# 2-dehydro-3-deoxy-D-gluconate 5-dehydrogenase (kduD), Escherichia coli

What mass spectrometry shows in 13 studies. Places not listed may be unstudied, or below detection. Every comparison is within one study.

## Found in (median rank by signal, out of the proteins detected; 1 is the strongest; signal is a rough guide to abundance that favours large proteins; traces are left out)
cultured cells | no. 1300 of 2300 (9 studies, middle half 87 to 1600)
cultured cells (Escherichia coli with Escherichia virus T7) | no. 1800 of 2700 (1 study)

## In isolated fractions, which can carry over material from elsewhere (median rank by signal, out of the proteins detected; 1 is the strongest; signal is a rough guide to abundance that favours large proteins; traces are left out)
cultured cells, OOPS interphase | no. 140 of 1100 (1 study)

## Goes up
Escherichia coli K-12 MG1655 cells grown in Gutnick minimal medium and nitrogen-starved for 24 h; hfq deletion vs wild type: 1.8-fold (n=3)

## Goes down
Escherichia coli K-12 cells; editing-deficient IleRS vs wild-type IleRS, both with clpB deletion and valine added: 1.6-fold (n=4)
Escherichia coli ATCC 25922 grown to early stationary phase in Mueller-Hinton broth; nitroxoline-resistant mutant M7 vs wild type: 1.6-fold (n=4)
Escherichia coli K-12 MG1655 cultures; 5x rnpA49 amplification vs rnpA49 parent, both at 40 C: 1.7-fold (n=2)